# Canis lupus Serine/threonine-protein phosphatase (PPP2CA)

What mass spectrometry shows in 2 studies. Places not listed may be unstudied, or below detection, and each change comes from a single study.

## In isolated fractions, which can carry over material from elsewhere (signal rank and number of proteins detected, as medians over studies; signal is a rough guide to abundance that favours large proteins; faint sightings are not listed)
* ileum, mucus: rank 520 of 3100 (1 study)
* cecum, mucus: rank 560 of 2700 (1 study)
* duodenum, mucus: rank 620 of 3300 (1 study)
* jejunum, mucus: rank 650 of 3500 (1 study)
* proximal colon, mucus: rank 700 of 3200 (1 study)
* distal colon, mucus: rank 790 of 3600 (1 study)

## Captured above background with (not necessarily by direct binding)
* Pals1-APEX2-EGFP with H2O2 (0 min) vs no-peroxide control — streptavidin pull-downs of APEX2 proximity-labelled proteins from MDCK-II cells — quantified only in Pals1 0 min (n=3)